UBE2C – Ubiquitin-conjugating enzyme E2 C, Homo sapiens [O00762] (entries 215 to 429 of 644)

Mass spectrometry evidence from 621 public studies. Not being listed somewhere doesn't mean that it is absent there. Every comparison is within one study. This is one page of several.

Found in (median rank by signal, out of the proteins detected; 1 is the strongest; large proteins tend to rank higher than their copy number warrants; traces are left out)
• glioblastoma cells  rank 2800 of 7200 (3 studies, 1900 to 5400)
• ME-1 cells  rank 2500 of 5800 (1 study)
• NCI-H2030 cells  rank 2500 of 5600 (2 studies, 1400 to 3600)
• Caco-2 cells (Homo sapiens with Severe acute respiratory syndrome coronavirus 2)  rank 2400 of 5200 (3 studies, 800 to 3600)
• KM12SM cells  rank 2800 of 6700 (1 study)
• 1BR3-hTERT cells  rank 2900 of 7400 (1 study)
• cholangiocytes  rank 2900 of 7500 (1 study)
• OCI-AML3 cells  rank 2400 of 5100 (2 studies, 2300 to 2500)
• HSB-2 cells  rank 2000 of 3300 (1 study)
• mammary epithelial and breast cancer cell lines  rank 2200 of 4300 (1 study)
• DAOY cells  rank 2600 of 5900 (2 studies, 2400 to 2900)
• EOL-1 cells  rank 2600 of 5900 (1 study)
• BT-20 cells  rank 2700 of 6000 (2 studies, 2000 to 3300)
• RKO cells  rank 2800 of 6500 (6 studies, 1600 to 4600)
• A549 cells (Homo sapiens with Severe acute respiratory syndrome coronavirus 2)  rank 2300 of 4500 (3 studies, 2300 to 4300)
• HT-1080 cells  rank 2500 of 5000 (5 studies, 1800 to 3100)
• AML cells  rank 2800 of 6600 (1 study)
• OCI-AML2 cells  rank 2500 of 5200 (2 studies, 2100 to 2900)
• SW1463 cells  rank 3200 of 8600 (1 study)
• SF188 cells  rank 1800 of 2800 (1 study)
• OVSAHO cells  rank 2500 of 5000 (1 study)
• PeTa cells  rank 2100 of 3700 (1 study)
• activated CD4+ T cells  rank 2100 of 3400 (1 study)
• SK-OV-3 cells  rank 2300 of 4400 (2 studies, 1500 to 3200)
• ECRF24 cells  rank 2000 of 3300 (1 study)
• RPE1 cells  rank 2200 of 3800 (2 studies, 2000 to 2400)
• BT40 cells  rank 2400 of 4600 (1 study)
• gastric cancer cell lines  rank 3100 of 7500 (1 study)
• MDA-MB-231-LM2 cells  rank 2700 of 5600 (1 study)
• CD8+ CAR-T cells  rank 2900 of 6400 (1 study)
• RERF-LC-KJ cells  rank 2100 of 3300 (1 study)
• Calu-3 cells  rank 3100 of 7400 (2 studies, 2500 to 3800)
• LNCaP cells  rank 3000 of 6600 (3 studies, 2000 to 4500)
• LX-2 cells  rank 3100 of 7300 (2 studies, 2100 to 4100)
• RC-K8 cells  rank 3200 of 7800 (1 study)
• WM239A cells  rank 3100 of 7200 (1 study)
• BJ-5ta cells  rank 2900 of 6400 (1 study)
• A-498 cells  rank 2700 of 5300 (2 studies, 1500 to 3900)
• A549 cells (Homo sapiens with Influenza A virus)  rank 2700 of 5600 (3 studies, 2000 to 3800)
• MCF10A cells  rank 3400 of 8400 (2 studies, 2600 to 4200)
• hESC-derived organoids  rank 3100 of 7200 (1 study)
• MM6 cells  rank 2800 of 5900 (1 study)
• SD-1 cells  rank 2800 of 5700 (1 study)
• 2-cell embryo  rank 2900 of 6100 (1 study)
• NCI-H1568 cells  rank 3200 of 7200 (1 study)
• MCF7 and T47D cells  rank 3200 of 7400 (1 study)
• SW48 cells  rank 2200 of 3400 (1 study)
• IMR-90 cells  rank 3500 of 8500 (1 study)
• synovial fibroblasts  rank 2900 of 6000 (1 study)
• MV4-11 cells  rank 3100 of 6700 (5 studies, 1400 to 4200)
• A549 cells (Homo sapiens with Influenza B virus)  rank 2800 of 5300 (1 study)
• MEL202 R625G-DEG cells  rank 3400 of 7900 (1 study)
• ERα-CALUX cells  rank 2600 of 4700 (1 study)
• bladder cancer cell lines  rank 2600 of 4900 (1 study)
• HPNE cells  rank 2700 of 4900 (1 study)
• Ewing sarcoma xenograft tumors (Homo sapiens with Mus musculus)  rank 2800 of 5600 (1 study)
• OKF6/TERT1 cells  rank 2500 of 4100 (1 study)
• cerebral organoids  rank 2700 of 5100 (4 studies, 2000 to 4800)
• SU.86.86 cells  rank 3400 of 7900 (1 study)
• Calu-3 cells (Homo sapiens with Severe acute respiratory syndrome coronavirus 2)  rank 3300 of 7400 (4 studies, 2600 to 3800)
• pancreatic cancer cell lines  rank 2300 of 3500 (1 study)
• glioma stem cells  rank 3600 of 8500 (2 studies, 3300 to 3900)
• TT cells  rank 3500 of 8100 (1 study)
• NALM-6 cells  rank 3600 of 8100 (1 study)
• SNU-423 cells  rank 3200 of 6600 (1 study)
• UT-7 cells  rank 3000 of 5900 (1 study)
• ES-2 cells  rank 2800 of 4800 (1 study)
• WaGa cells (Homo sapiens with Merkel cell polyomavirus)  rank 2600 of 4200 (1 study)
• SK-N-BE(2) cells  rank 3300 of 6600 (2 studies, 2400 to 4200)
• fibroblasts  rank 3500 of 7300 (3 studies, 2400 to 3900)
• iPSC-derived cardiomyocytes  rank 3200 of 6200 (5 studies, 870 to 3900)
• colorectal cancer organoids  rank 3300 of 6300 (2 studies, 2800 to 3700)
• hTERT RPE-1 cells  rank 3500 of 7100 (3 studies, 2500 to 4600)
• SiHa cells (Homo sapiens with Human papillomavirus type 16)  rank 2600 of 3900 (1 study)
• LPS141 cells  rank 3400 of 6600 (1 study)
• medulloblastoma  rank 3500 of 7200 (1 study)
• colorectal tumor  rank 3800 of 8000 (2 studies, 3200 to 4400)
• breast  rank 3200 of 5900 (1 study)
• lung  rank 2900 of 4700 (1 study)
• stem cell-derived islets  rank 2900 of 4700 (1 study)
• DKFZ-BT40 cells  rank 3200 of 5600 (1 study)
• HepG2 cells  rank 3900 of 8200 (8 studies, middle half 3100 to 4700)
• U251 cells  rank 3500 of 6600 (2 studies, 2600 to 4400)
• JeKo-1 cells  rank 3200 of 5500 (1 study)
• foreskin fibroblasts  rank 3700 of 7200 (1 study)
• iPSC-derived midbrain progenitor cells  rank 3500 of 6700 (1 study)
• ovarian clear cell carcinoma cells  rank 3400 of 6100 (1 study)
• trophoblast stem cells  rank 3100 of 5200 (2 studies, 3000 to 3300)
• T cells  rank 3200 of 5400 (1 study)
• ovarian tumor  rank 4000 of 8100 (2 studies, 3500 to 4400)
• QBI-293 cells  rank 3700 of 7000 (1 study)
• OCI-AML5 cells  rank 3400 of 5900 (1 study)
• Burkitt lymphoma tumor  rank 3100 of 4900 (1 study)
• PEO1 cells  rank 3500 of 6300 (1 study)
• JHOC-5 cells  rank 3700 of 6900 (2 studies, 2900 to 4400)
• DKFZ-BT66 cells  rank 3400 of 5700 (1 study)
• induced neurons  rank 3600 of 6500 (2 studies, 2100 to 5200)
• OV81.2 cells  rank 3800 of 7200 (1 study)
• TEX cells  rank 3700 of 6800 (1 study)
• colon organoids  rank 3900 of 7500 (1 study)
• tumor pericytes  rank 3400 of 5600 (1 study)
• iPSC-derived macrophages  rank 4400 of 9100 (1 study)
• Hep3B2.1-7 cells  rank 3700 of 6600 (1 study)
• fibroblasts (Homo sapiens with Murine respirovirus)  rank 4000 of 7300 (1 study)
• SK-N-SH cells (Homo sapiens with Severe acute respiratory syndrome coronavirus 2)  rank 3200 of 4600 (1 study)
• LM2 cells  rank 3900 of 7100 (1 study)
• iPSC-derived myoblasts  rank 3500 of 5700 (1 study)
• double-positive cells  rank 3600 of 5800 (1 study)
• iPSC-derived astrocytes (Homo sapiens with JC polyomavirus)  rank 4100 of 7600 (1 study)
• KURAMOCHI cells  rank 3400 of 5100 (1 study)
• iPSC-derived neuronal cells  rank 4100 of 7600 (1 study)
• iPSC-derived cardiac cells  rank 3900 of 6800 (1 study)
• colon goblet cells  rank 3900 of 6800 (1 study)
• THP-1 cells (Homo sapiens with Semliki Forest virus)  rank 3400 of 4900 (1 study)
• luminal progenitor cells  rank 3700 of 5800 (1 study)
• NIH:OVCAR-3 cells  rank 3400 of 4900 (1 study)
• HFFF-TERT fibroblasts (Homo sapiens with human cytomegalovirus)  rank 4100 of 7300 (1 study)
• skin fibroblasts  rank 3900 of 6400 (2 studies, 1600 to 6100)
• urothelial cells (Homo sapiens with BK polyomavirus)  rank 4300 of 7500 (1 study)
• jejunal enteroids  rank 4000 of 6700 (1 study)
• A549-hACE2 cells (Homo sapiens with Severe acute respiratory syndrome coronavirus 2)  rank 4000 of 6700 (1 study)
• cultured breast cell line  rank 4100 of 6900 (1 study)
• A549-hACE2 cells  rank 4100 of 6700 (1 study)
• urothelial cells  rank 4400 of 7500 (1 study)
• KG-1a cells  rank 3900 of 6000 (1 study)
• bone marrow mesenchymal stromal cells  rank 3900 of 5800 (1 study)
• HMy2.C1R cells  rank 4500 of 7700 (1 study)
• renal proximal tubular epithelial cells (Homo sapiens with BK polyomavirus)  rank 4400 of 7500 (1 study)
• neurons  rank 3900 of 5800 (1 study)
• liver sinusoidal endothelial cells  rank 4300 of 6800 (1 study)
• melanoma cells  rank 4600 of 7400 (1 study)
• MFM223 and MDA-MB-231 cells  rank 4500 of 6900 (1 study)
• placenta barrier model  rank 4600 of 7000 (1 study)
• lentoid bodies  rank 5100 of 8700 (1 study)
• iPSC-derived microglia  rank 4400 of 6500 (1 study)
• cervical squamous cell carcinoma cells  rank 4400 of 6300 (1 study)
• leukemic stem/progenitor cells  rank 5000 of 7800 (1 study)
• giant cell tumor of bone cells  rank 4700 of 7000 (1 study)
• HFFF2 cells (Homo sapiens with Human betaherpesvirus 5)  rank 4700 of 6800 (1 study)
• osteosarcoma cells  rank 4800 of 7100 (1 study)
• renal proximal tubular epithelial cells  rank 5000 of 7500 (1 study)
• brain endothelial cells  rank 5500 of 8500 (1 study)
• aortic endothelial cells  rank 5500 of 8600 (1 study)
• SK-MEL-147 cells  rank 5500 of 8000 (1 study)
• PSN1 cells  rank 6200 of 8900 (1 study)

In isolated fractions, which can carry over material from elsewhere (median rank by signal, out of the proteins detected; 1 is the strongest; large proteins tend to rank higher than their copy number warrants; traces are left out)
• MDA-MB-231 cells, membranes  rank 950 of 4300 (1 study)
• fibroblasts, cytosol  rank 1400 of 6100 (1 study)
• fibroblasts, cytosol (Homo sapiens with Murine respirovirus)  rank 1500 of 5900 (1 study)
• naive pluripotent stem cells, chromatin  rank 1700 of 5600 (1 study)

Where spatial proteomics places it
• cytosol  U2OS cells, Flp-In 293 cells, HEK293 cells, CFBE41o- cells

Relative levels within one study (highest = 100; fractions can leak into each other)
• HCC1569 cells 100, HCC1954 cells 64, LCC2 cells 57, BT-549 cells 56, down to HCC70 cells 37
• HCC38 cells 100, BT-20 cells 84, SUM149PT cells 82, MDA-MB-157 cells 65, down to CAL-51 cells 40
• HCC1599 cells 100, HCC1937 cells 76, MDA-MB-453 cells 68, BT-549 cells 64, down to SUM185PE cells 31
• induced pluripotent stem cells 100, embryoid bodies 100, foreskin fibroblasts 40
• HT-29 cells 100, induced pluripotent stem cells 84, RKO cells 52
• embryonic stem cells 100, embryoid bodies 68, foreskin fibroblasts 50
• embryonic stem cells 100, embryoid bodies 57, foreskin fibroblasts 51
• Caki-2 cells 100, Caki-1 cells 57, A-498 cells 41, ACHN cells 40, down to ECRF24 cells 31
• THP-1 cells 100, PLB-985 cells 83, SIG-M5 cells 61, Kasumi-1 cells 48, down to KG-1 cells 3
• SK-MEL-1 cells 100, SK-MEL-3 cells 95, SH-4 cells 91, RPMI-7951 cells 42, down to A375 cells 16
• CCRF-CEM cells 100, RPMI-8402 cells 80, DND-41 cells 77, MOLT-16 cells 76, down to 697 cells 20
• COR-L24 cells 100, KYSE-270 cells 52, SU.86.86 cells 30, TT cells 27
• CAL-33 cells 100, HEK293T cells 76, SK-N-AS cells 32, Jurkat cells 18
• PH5CH hepatocytes 100, HLF cells 98, HLE cells 98, Huh7 cells 90, down to HepG2 cells 20
• SW1990 cells 100, MIA PaCa-2 cells 44, HPAC cells 43, PANC-1 cells 30, down to AsPC-1 cells 20
• PH5CM-LTb1 cells 100, PH5CH-LTm cells 94, PH5CH cells 84, HLE cells 82, down to HepG2 cells 17
• NCI-H23 cells culture medium 100, NCI-H1975 cells culture medium 45, NCI-H1437 cells culture medium 14
• fractions of neural stem cells: cytosol 100, whole 79, nucleus 21
• MOLM-16 cells 100, NOMO-1 cells 49
• MDA-MB-231 cells 100, BT-549 cells 28, MCF10A cells 4

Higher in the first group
• human A375 melanoma cells; CR-1-31-B (10 nM, 36 h) vs DMSO: 2.8× (n=4)
• human A549 cells; NS1 G184R vs NS1 G184 virus (F103/M106 background): 3.2× (n=6)
• primary B cells isolated from human peripheral blood and cultured; EBV infection (2 days) vs uninfected: 1.9× (n=3)
• primary B cells isolated from human peripheral blood and cultured; EBV infection (4 days) vs uninfected: 18× (n=3)
• primary B cells isolated from human peripheral blood and cultured; EBV infection (7 days) vs uninfected: 16× (n=3)
• primary B cells isolated from human peripheral blood and cultured; EBV infection (14 days) vs uninfected: 12× (n=3)
• primary B cells isolated from human peripheral blood and cultured; EBV infection (28 days) vs uninfected: 9.2× (n=3)
• human BT-549 breast cancer cells vs human MCF-10A breast epithelial cells; BT-549 triple-negative breast cancer cells vs non-tumorigenic MCF-10A cells: 4.5× (n=9)
• human Hap1 cells; chloroquine vs untreated: 8× (n=2)
• human HCT116 colorectal cancer cells; BRG1 knockout after 8 months vs early time point: 1.6× (n=2)
• human FreeStyle 293-F (HEK293) suspension cells; AAV5 triple transfection (72 h) vs mock transfection: 2.3× (n=3)
• human HEK293T cells; chronic heat stress 39 °C for 1 day vs 37 °C, wild type: 1.6× (n=3)
• human HEK293T cells; MG132 vs DMSO in complete medium: 3.4× (n=4)
• human HEK293T cells; MLN4924 vs DMSO in complete medium: 2.8× (n=4)
• human HEK293T cells; MG132 vs DMSO in cysteine-free medium: 4.1× (n=4)
• human HEK293T cells; MLN4924 vs DMSO in cysteine-free medium: 2.1× (n=4)
• human HFF-1 foreskin fibroblasts; HCMV infection (48 h) vs mock, in wild-type cells: 2.1× (n=4)
• human HFFF-TERT fibroblasts; MG132 (from 2 h after infection) vs no MG132, in vaccinia virus infection at 12 h: 1.7× (n=3)
• human hTERT-RPE-1 cells synchronised with palbociclib; 6 h (S phase) vs 0 h after release from palbociclib arrest: 2× (n=2)
• human hTERT-RPE-1 cells synchronised with palbociclib; 10 h (G2) vs 0 h after release from palbociclib arrest: 3.7× (n=2)
• human hTERT-RPE-1 cells synchronised with palbociclib; 15 h (M/early G1) vs 0 h after release from palbociclib arrest: 5.5× (n=2)
• day-12 induced neurons derived from human H9 embryonic stem cells; FAM134A/B/C, TEX264 and CCPG1 quintuple knockout vs wild type: 1.6× (n=3)
• day-12 induced neurons derived from human H9 embryonic stem cells; CCPG1 loss added to FAM134A/B/C and TEX264 quadruple knockout (quintuple vs quadruple knockout): 1.4× (n=3)
• human KOLF2.1J iPSCs differentiated into neurons in culture; day 14 of neuronal differentiation vs undifferentiated iPSCs: 5.8× (n=5)
• human KOLF2.1J iPSCs differentiated into neurons in culture; day 28 of neuronal differentiation vs undifferentiated iPSCs: 13× (n=5)
• human JMSU1 bladder cancer cells; erdafitinib-resistant vs parental: 1.6× (n=3)
• human K029A melanoma cells; chronic BRAF-inhibitor resistant vs parental, both DMSO-treated: 1.6× (n=3)
• human K029A melanoma cells; pitavastatin plus GGPP vs pitavastatin alone, in BRAF-inhibitor resistant cells: 2.4× (n=3)
• human KGN granulosa tumor cells; PUM2 siRNA vs non-targeting siRNA: 3.1× (n=3)
• early-stage non-small cell lung cancer tumours; large cell carcinoma vs adenocarcinoma: 1.8× (n=22)
• early-stage non-small cell lung cancer tumours; large cell neuroendocrine carcinoma vs adenocarcinoma: 1.5× (n=10)
• human MDA-MB-231 breast cancer cells vs human MCF-10A breast epithelial cells; MDA-MB-231 triple-negative breast cancer cells vs non-tumorigenic MCF-10A cells: 18× (n=9)
• human MDA-MB-468 breast cancer cells; CD44 siRNA knockdown vs control: 1.5× (n=3)
• human MEL202 uveal melanoma cells with SF3B1 R625G mutation; talazoparib (50 nM, 48 h) vs DMSO: 1.3× (n=3)
• human NB1 neuroblastoma cells; ALKAL2 (24 h) vs untreated: 1.5× (n=2)
• human PC3 prostate cancer cells vs human RWPE-1 benign prostate epithelial cells; PC3 prostate cancer cells vs benign RWPE-1 cells, both in MEM: 2.5× (n=3)
• human PSN1 pancreatic cancer cells; JNJ-64619178 plus indisulam (96 h) vs DMSO: 1.7× (n=8)
• human induced pluripotent stem cell-derived retinal pigment epithelium monolayers; 48 h after enzymatic dissociation vs undissociated monolayer: 3.9× (n=3)
• human RPE1 cells arrested in G1 with palbociclib; palbociclib alone (enlarged) vs palbociclib plus Torin1 for 6 days: 4.5× (n=3)
• human RPE1 cells arrested in G1 with palbociclib; enlarged cells vs contact-inhibited cells, both in palbociclib for 6 days: 3.9× (n=3)
• human SK-BR-3 breast cancer cells; lapatinib plus human serum vs lapatinib alone: 1.7× (n=2)
• human SK-N-BE2 neuroblastoma cells; VZV infection (48 h) vs uninfected: 1.5× (n=12)
• human SK-N-BE2 neuroblastoma cells; VZV infection (30 h) vs uninfected: 1.7× (n=4)
• human SW620 colorectal adenocarcinoma cells expressing HLA-A*03:01; chemotherapy vs DMSO: 1.6× (n=3)
• human U1 promonocytic cells latently infected with HIV-1; DON vs untreated: 1.4× (n=3)